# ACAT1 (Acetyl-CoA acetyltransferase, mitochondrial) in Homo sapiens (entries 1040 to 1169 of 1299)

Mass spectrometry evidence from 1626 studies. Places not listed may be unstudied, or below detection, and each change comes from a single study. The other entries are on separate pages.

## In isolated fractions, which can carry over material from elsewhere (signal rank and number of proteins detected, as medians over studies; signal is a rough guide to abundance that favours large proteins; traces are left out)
- colorectal cancer cell lines, culture medium; no. 1100 of 4100 (1 study)

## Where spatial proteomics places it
- mitochondrion; U2OS cells, NCI-H1975 cells, NCI-H2009 cells, NCI-H727 cells, MRC-5 cells, fibroblasts, HFFF2 cells, liver, HEK293 cells, THP-1 cells, iNeurons, iPSC-CMs, CFBE41o- cells, A549 cells

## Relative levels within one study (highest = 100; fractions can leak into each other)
- prostate cancer cell lines 100, haematopoietic and lymphoid cancer cell lines 66, bone cancer cell lines 65, biliary tract cancer cell lines 61, down to thyroid cancer cells 30
- SK-BR-3 cells 100, HCC1569 cells 89, BT-549 cells 69, HCC1937 cells 42, down to HCC1187 cells 26
- T47D cells 100, MDA-MB-157 cells 62, BT-20 cells 55, CAL-51 cells 52, down to MCF7 cells 31
- HCC2157 cells 100, BT-549 cells 46, MDA-MB-231 cells 46, MDA-MB-468 cells 40, down to SUM185PE cells 29
- hepatocytes 100, Kupffer cells 21, hepatic stellate cells 3, liver sinusoidal endothelial cells 2
- foreskin fibroblasts 100, induced pluripotent stem cells 52, embryoid bodies 48
- RKO cells 100, induced pluripotent stem cells 40, HT-29 cells 35
- ECRF24 cells 100, Caki-2 cells 94, ACHN cells 71, A-498 cells 50, down to Caki-1 cells 47
- ME-1 cells 100, HL-60 cells 48, Kasumi-1 cells 44, OCI-AML2 cells 39, down to SD-1 cells 12
- SK-MEL-1 cells 100, SK-MEL-3 cells 91, RPMI-7951 cells 71, A375 cells 68, down to G-361 cells 42
- ALL-PO cells 100, NALL-1 cells 65, HAL-01 cells 61, LC4-1 cells 60, down to COG-LL-332h cells 20
- SU.86.86 cells 100, TT cells 92, KYSE-270 cells 65, COR-L24 cells 42
- MIA PaCa-2 cells 100, Hs 766T cells 62, PL45 cells 37, AsPC-1 cells 37
- foreskin fibroblasts 100, embryonic stem cells 35, 2102Ep cells 15
- lung alveoli 100, mature scar 57, fibroblastic foci 37
- Caco-2 cells membranes 100, SK-BR-3 cells membranes 60, PNT2 cells membranes 6
- MKN cells 100, HFE cells 65, NUGC cells 50
- HUVEC 100, iPSC-derived endothelial cells 44, induced pluripotent stem cells 27
- fractions of trophectoderm stem cells: nanovesicles 100, whole 29, extracellular vesicles 5
- HEK293T cells 100, Jurkat cells 71, CAL-33 cells 70, SK-N-AS cells 32
- PLC/PRF/5 cells 100, HuH-1 cells 83, HLE cells 70, HepG2 cells 67, down to PH5CH hepatocytes 17
- NCI-H1975 cells 100, BLM cells 77, K562 cells 77, NCI-H2030 cells 60, down to MCF7 cells 17
- Panc 10.05 cells 100, MIA PaCa-2 cells 98, SW1990 cells 77, PANC-1 cells 61, down to AsPC-1 cells 38
- PLC/PRF/5 cells 100, HuH-1 cells 83, HLE cells 70, HepG2 cells 67, down to PH5CH cells 17
- OVSAHO cells 100, KURAMOCHI cells 66, JHOC-5 cells 55, SK-OV-3 cells 55, down to NIH:OVCAR-3 cells 21
- fractions of HEK293T cells: whole 100, microsomes 29, REEP5-positive ER membrane vesicles 18
- fractions of HEK293T cells: whole 100, SEC61b-positive ER membrane vesicles 73, microsomes 32
- fractions of MDA-MB-231 cells: motile vesicles 100, blebbisomes 57, large extracellular vesicles 14, small extracellular vesicles 7

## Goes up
- 6 Gy irradiation (48 h) vs untreated, in PBRM1 knockout cells [human 1BR3-hTERT immortalized fibroblasts]: 1.4-fold (n=2)
- actinomycin D + nutlin-3a vs untreated [human A549 lung carcinoma cells (lysate)]: 1.8-fold (n=3)
- cortical organoids (IDMA medium) vs undifferentiated iPSCs [10-week cortical organoids differentiated from human induced pluripotent stem cells vs human induced pluripotent stem cells (UCLiOO017-A-1 line)]: 4.4-fold (n=3)
- cortical organoids (BrainPhys medium) vs undifferentiated iPSCs [10-week cortical organoids differentiated from human induced pluripotent stem cells vs human induced pluripotent stem cells (UCLiOO017-A-1 line)]: 5.9-fold (n=3)
- conversion into adipocyte-like cells vs non-converted fibroblasts [normal human dermal fibroblasts cultured in vitro]: 1.5-fold (n=6)
- 30 days of differentiation vs undifferentiated stem cells [human neocortex-derived neuroepithelial stem cell cultures]: 1.7-fold (n=3)
- 60 days of differentiation vs undifferentiated stem cells [human neocortex-derived neuroepithelial stem cell cultures]: 2.5-fold (n=3)
- 90 days of differentiation vs undifferentiated stem cells [human neocortex-derived neuroepithelial stem cell cultures]: 2.3-fold (n=3)
- 120 days of differentiation vs undifferentiated stem cells [human neocortex-derived neuroepithelial stem cell cultures]: 2.2-fold (n=2)
- rosiglitazone vs solvent control [adipocytes differentiated in culture from stromal vascular fraction cells of human subcutaneous adipose tissue]: 5.2-fold (n=7)
- Barrett's esophagus vs normal esophagus [esophageal biopsies from humans]: 3.3-fold (n=5)
- STIL vs FOXJ1-negative epithelium [laser-microdissected epithelial cells from human fallopian tube lesions and high-grade serous carcinoma]: 1.7-fold (n=8)
- p53 signature vs FOXJ1-negative epithelium [laser-microdissected epithelial cells from human fallopian tube lesions and high-grade serous carcinoma]: 1.5-fold (n=5)
- gefitinib-resistant HCC827/GR vs parental HCC827 [human HCC827 lung adenocarcinoma cells]: 3.3-fold (n=3)
- CSC-enriched spheroids in serum-free 3D culture vs adherent parental cells in serum-containing medium [human HCT116 colorectal cancer cells]: 1.7-fold (n=3)
- MRPS31 knockout vs wild type [human HEK293 cells]: 1.6-fold (n=4)
- day 11 vs day 7 of culture [human hematopoietic stem cells cultured ex vivo]: 2.6-fold (n=4)
- day 12 of hepatogenic differentiation vs day 0 undifferentiated [human induced pluripotent stem cells undergoing hepatogenic differentiation]: 1.5-fold (n=4)
- day 12 of HC3X differentiation vs day 0 undifferentiated [human induced pluripotent stem cells undergoing hepatogenic differentiation]: 5.8-fold (n=4)
- day 20 of HC3X differentiation vs day 0 undifferentiated [human induced pluripotent stem cells undergoing hepatogenic differentiation]: 6.2-fold (n=4)
- venetoclax-azacitidine resistant subline vs parental [human HL-60 acute myeloid leukemia cells]: 1.7-fold (n=4)
- narciclasine (24 h) vs DMSO [human HMC3 microglial cells]: 1.5-fold (n=3)
- Torin2 (24 h) vs DMSO [human HMC3 microglial cells]: 1.6-fold (n=3)
- MERS-CoV infection (24 h) vs mock [human Huh7 hepatoma cells]: 1.4-fold (n=3)
- PHLDA1 silencing vs control shRNA [human IMR-32 neuroblastoma cells stably transduced with shRNA lentivirus]: 1.8-fold (n=5)
- induced hepatocytes vs iPSCs, both control [induced hepatocytes differentiated from human iPSCs in culture vs human induced pluripotent stem cells]: 3.1-fold (n=5)
- Ngn2-induced neurons (18 days) vs hiPSCs [human hiPSC-derived Ngn2-induced neurons vs human hiPSCs]: 6.1-fold (n=2)
- day 4 vs day 0 of neuronal differentiation [H9 human embryonic stem cells differentiating into induced neurons by NGN2 induction]: 1.4-fold (n=2)
- day 6 vs day 0 of neuronal differentiation [H9 human embryonic stem cells differentiating into induced neurons by NGN2 induction]: 1.4-fold (n=2)
- day 8 vs day 0 of neuronal differentiation [H9 human embryonic stem cells differentiating into induced neurons by NGN2 induction]: 1.5-fold (n=2)
- day 10 vs day 0 of neuronal differentiation [H9 human embryonic stem cells differentiating into induced neurons by NGN2 induction]: 1.6-fold (n=2)
- day 12 vs day 0 of neuronal differentiation [H9 human embryonic stem cells differentiating into induced neurons by NGN2 induction]: 1.6-fold (n=2)
- 9 days of differentiation vs undifferentiated iPSCs [human iPSC-derived NGN2-induced glial-free excitatory neurons (igNeurons) differentiated from iPSCs]: 2.3-fold (n=3)
- day 40 neurons vs undifferentiated iPSCs [human iPSC-derived NGN2-induced glial-free excitatory neurons (igNeurons) differentiated from iPSCs]: 6.9-fold (n=3)
- day 7 of neuronal induction vs undifferentiated iPSCs [human iPSC-derived cells carrying doxycycline-inducible NGN2, cultured feeder-free]: 3.3-fold (n=3)
- day 14 of neuronal induction vs undifferentiated iPSCs [human iPSC-derived cells carrying doxycycline-inducible NGN2, cultured feeder-free]: 3.9-fold (n=3)
- aneurysm tissue without thrombus vs control aorta [infrarenal abdominal aorta tissue from human adults]: 2.3-fold (n=5)
- JC polyomavirus infection (day 14) vs mock infection [small extracellular vesicles from the supernatant of human iPSC-derived astrocytes]: 1.6-fold (n=4)
- JC polyomavirus infection (day 21) vs mock infection [small extracellular vesicles from the supernatant of human iPSC-derived astrocytes]: 1.6-fold (n=4)
- JC polyomavirus infection (day 28) vs mock infection [small extracellular vesicles from the supernatant of human iPSC-derived astrocytes]: 1.9-fold (n=4)
- day 60 vs day 5 of maturation, wild type [human iPSC-derived cardiomyocytes]: 9.2-fold (n=3)
- day 60 vs day 5 of maturation, cTnC D65A mutant [human iPSC-derived cardiomyocytes]: 8.8-fold (n=3)
- iPSC-derived endothelial cells (day 21) vs undifferentiated iPSCs [human iPSC-derived endothelial cells vs human induced pluripotent stem cells]: 1.7-fold (n=3)
- day 7 of neuronal differentiation vs undifferentiated iPSCs [human KOLF2.1J iPSCs differentiated into neurons in culture]: 1.6-fold (n=5)
- day 10 of neuronal differentiation vs undifferentiated iPSCs [human KOLF2.1J iPSCs differentiated into neurons in culture]: 2.6-fold (n=5)
- day 14 of neuronal differentiation vs undifferentiated iPSCs [human KOLF2.1J iPSCs differentiated into neurons in culture]: 2.9-fold (n=5)
- day 21 of neuronal differentiation vs undifferentiated iPSCs [human KOLF2.1J iPSCs differentiated into neurons in culture]: 3.4-fold (n=5)
- day 28 of neuronal differentiation vs undifferentiated iPSCs [human KOLF2.1J iPSCs differentiated into neurons in culture]: 3.7-fold (n=5)
- day 5 vs day 0 of doxycycline-induced NGN3 differentiation [human NGN3-inducible iPSC-derived neurons (NGN3m line) differentiated in culture]: 2.3-fold (n=3)
- day 5 vs day 3 of doxycycline-induced NGN3 differentiation [human NGN3-inducible iPSC-derived neurons (NGN3m line) differentiated in culture]: 1.8-fold (n=3)
- day 13 of differentiation vs day 0 iPSCs [human Ff-I01 iPSCs differentiated into hepatocyte-like cells in 2D culture]: 2.2-fold (n=3)
- day 17 of differentiation vs day 0 iPSCs [human Ff-I01 iPSCs differentiated into hepatocyte-like cells in 2D culture]: 11-fold (n=2)
- day 21 of differentiation vs day 0 iPSCs [human Ff-I01 iPSCs differentiated into hepatocyte-like cells in 2D culture]: 8.8-fold (n=3)
- 25 µM rosiglitazone (72 h) vs untreated [human KKU-100 cholangiocarcinoma cells]: 1.7-fold (n=3)
- differentiation day 1 (24 h) vs proliferating myoblasts (day -1) [immortalized human KM155C25 skeletal muscle satellite cells]: 1.3-fold (n=3)
- differentiation day 2 (48 h) vs proliferating myoblasts (day -1) [immortalized human KM155C25 skeletal muscle satellite cells]: 1.5-fold (n=3)
- differentiation day 3 (72 h) vs proliferating myoblasts (day -1) [immortalized human KM155C25 skeletal muscle satellite cells]: 1.3-fold (n=3)
- hepatocellular carcinoma vs intrahepatic cholangiocarcinoma on normal liver [fresh-frozen tumour tissue from patients with liver or bile duct cancers]: 4.1-fold (n=6)
- LNCaP prostate cancer cells vs benign RWPE-1 cells, both in MEM [human LNCaP prostate cancer cells vs human RWPE-1 benign prostate epithelial cells]: 2.5-fold (n=3)
- compound T (48 h) vs DMSO [human LNCaP cells]: 1.7-fold (n=3)
- co-culture with neural progenitor cells vs spheroids alone [human MCF-7 breast cancer cells FACS-sorted from 3D spheroids]: 1.3-fold (n=4)
- E14 (1 µM, 18 h) vs DMSO [human MM.1S multiple myeloma cells]: 2.5-fold (n=4)
- 100 nM crenolanib vs DMSO control [human MOLM-14 acute myeloid leukemia cells]: 1.3-fold (n=3)
- interferon gamma (M1 polarisation) vs M-CSF-only control [surface proteins of human monocyte-derived macrophages differentiated in culture from CD14+ blood monocytes]: 1.6-fold (n=2)
- ALKAL2 with lorlatinib vs ALKAL2 alone, 24 h [human NB1 neuroblastoma cells]: 1.3-fold (n=2)
- day 120 vs day 40 in hSYN1::dTomato+ neurons [hSYN1::dTomato-positive cells FACS-sorted from telencephalic organoids grown from human H9 dual reporter stem cells]: 1.3-fold (n=3)
- day 59 duct-like organoids vs day 13 pancreatic progenitors [pancreatic cells differentiated in vitro from human embryonic stem cell line HUES8]: 2.5-fold (n=3)
- 500 nM brequinar (7 days) vs DMSO [human PaTu-8902 pancreatic cancer cells]: 1.3-fold (n=3)
- 5 uM brequinar (7 days) vs DMSO [human PaTu-8902 pancreatic cancer cells]: 1.3-fold (n=3)
- day 18 vs day 0 of neuronal induction, 2D culture [human ReNcell neural stem cells differentiated into neurons]: 1.4-fold (n=2)
- FLCN knockout vs FLCN wild-type [human RPTEC/TERT1 renal proximal tubular epithelial cells]: 2-fold (n=3)
- retinoic acid in 10% FBS for 6 days vs undifferentiated [human SH-SY5Y neuroblastoma cells]: 1.7-fold (n=3)
- long-term endurance training vs untrained, in men [vastus lateralis skeletal muscle of adult men]: 1.4-fold (n=9)
- FB23-2 (8 µM, 24 h) vs DMSO [patient-derived SU-DIPGXIII diffuse midline glioma cells]: 2.1-fold (n=3)
- MZ1-resistant vs parental [human SUM159 breast cancer cells]: 1.7-fold (n=4)
- oxaliplatin vs untreated, both with OGT knockdown [human SW620 colorectal cancer cells]: 1.7-fold (n=3)
- day 60 vs day 40 [intact dorsal forebrain-enriched telencephalic organoids grown from human H9 embryonic stem cells]: 1.3-fold (n=3)
- early-onset Alzheimer's disease vs age-matched cognitively unimpaired younger controls [post-mortem middle temporal lobe grey matter from human donors]: 1.6-fold (n=11)
- MVA infection (12 h) vs mock-infected (12 h) [PMA-differentiated human THP-1 macrophages]: 1.5-fold (n=2)
- MVA infection with cytosine arabinoside (12 h) vs mock-infected (12 h) [PMA-differentiated human THP-1 macrophages]: 1.5-fold (n=2)
- CPSF6 knockdown vs non-silencing control, both at 37 °C [human U-2 OS osteosarcoma cells]: 1.5-fold (n=4)
- CPSF6 knockdown vs non-silencing control, both at 39 °C [human U-2 OS osteosarcoma cells]: 1.7-fold (n=4)
- H2O2 (60 min) vs untreated [chromatin fraction of human U2OS cells]: 2.7-fold (n=4)
- DON vs untreated [human U937 promonocytic cells]: 1.4-fold (n=3)
- DON plus prostratin vs untreated [human U937 promonocytic cells]: 1.5-fold (n=3)
- TBXT-inhibiting DARPin D4 vs control DARPin E3_5, both with non-targeting sgRNA [human UM-Chor1 chordoma cells expressing Cas9]: 1.6-fold (n=3)
- TBXT-inhibiting DARPin D4 vs control DARPin E3_5, both with IGFBP3 knockout [human UM-Chor1 chordoma cells expressing Cas9]: 1.6-fold (n=3)

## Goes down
- Crohn's disease affected area vs control [ascending colon biopsies from pediatric patients]: 1.6-fold (n=32)
- ulcerative colitis affected area vs control [ascending colon biopsies from pediatric patients]: 1.9-fold (n=30)
- EBV infection (2 days) vs uninfected [primary B cells isolated from human peripheral blood and cultured]: 1.3-fold (n=3)
- 50 µM morphine (24 h) vs untreated [extracellular vesicles released by primary human brain microvascular endothelial cells grown in culture]: 1.8-fold (n=3)
- triple-negative breast tumor vs matched adjacent non-tumor tissue [surgically resected breast tissue from patients with triple-negative breast cancer]: 1.8-fold (n=9)
- BT-549 triple-negative breast cancer cells vs non-tumorigenic MCF-10A cells [human BT-549 breast cancer cells vs human MCF-10A breast epithelial cells]: 1.7-fold (n=9)
- primary colorectal cancer tumour vs normal colon tissue [formalin-fixed paraffin-embedded tissue from colorectal cancer patients]: 1.9-fold (n=16)
- colorectal cancer tumor vs adjacent normal tissue [colon tissue from colorectal cancer patients]: 1.7-fold (n=45)
- inflamed Crohn's disease vs non-IBD control [colon mucosa from surgical resections of humans]: 1.5-fold (n=8)
- colorectal adenocarcinoma vs matched benign colonic mucosa [colorectal adenocarcinoma tissue of colorectal cancer patients vs colonic mucosa of colorectal cancer patients]: 2.4-fold (n=15)
- covalent PIN1 inhibitor CL41 vs DMSO [cultured human cells]: 2.1-fold (n=2)
- covalent PIN1 inhibitor CL71 vs DMSO [cultured human cells]: 1.4-fold (n=2)
- covalent PIN1 inhibitor CL74 vs DMSO [cultured human cells]: 4.5-fold (n=2)